Title: Batf3, Basic leucine zipper transcriptional factor ATF-like 3 in Mus musculus [Q9D275]

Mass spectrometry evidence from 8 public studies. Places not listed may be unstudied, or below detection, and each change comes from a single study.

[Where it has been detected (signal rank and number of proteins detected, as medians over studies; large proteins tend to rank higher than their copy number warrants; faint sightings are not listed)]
- T cells | #3900 of 7400 (1 study)
- cytotoxic T cells | #4000 of 6800 (2 studies, 3400 to 4600)
- MutuDC cells | #4400 of 6400 (1 study)

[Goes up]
- CD3/CD28 activation for 48 h vs non-stimulated, empty vector [primary CD4+ T cells from mice transduced with an empty vector]: 2.3x (n=4)
- CD3/CD28 stimulation for 48 h vs not stimulated, Foxk1 knockout [CD8+ T cells from wild-type mice]: quantified only in KO 48 h (n=4)

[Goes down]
- hypoxia vs normoxia, wild type [murine T cells]: 1.9x (n=4)

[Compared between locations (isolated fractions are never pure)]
- lung vs liver [Mus musculus membranes]: 7x lower (n=3)
- pDC vs cDC2 [Mus musculus]: quantified only in cDC2 (n=4)